# Homo sapiens PCDHB13 (Protocadherin beta-13)

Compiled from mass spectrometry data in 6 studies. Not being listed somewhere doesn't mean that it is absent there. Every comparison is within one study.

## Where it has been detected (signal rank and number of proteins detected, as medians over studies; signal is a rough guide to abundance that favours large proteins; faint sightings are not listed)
- KM12C cells | #3200 of 6800 (1 study)
- KM12SM cells | #4400 of 6700 (1 study)

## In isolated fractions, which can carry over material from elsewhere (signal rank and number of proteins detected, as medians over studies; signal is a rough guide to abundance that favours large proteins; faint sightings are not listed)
- colorectal cancer organoids, culture medium | #620 of 3700 (1 study)
- RKO cells, culture medium | #590 of 2200 (1 study)

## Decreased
- MERS-CoV infection (24 h) vs mock — human Huh7 hepatoma cells — 1.5× (n=3)
- 10 µM TBBPA vs DMSO (8 days) — in vitro differentiated human SGBS adipocytes — quantified only in DMSO 8 days (n=4)

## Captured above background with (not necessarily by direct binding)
- HILPDA-TurboID pull-down vs NES-TurboID pull-down — streptavidin pull-downs from human RCC4 clear cell renal carcinoma cells expressing TurboID fusions — quantified only in HILPDA bait (n=2)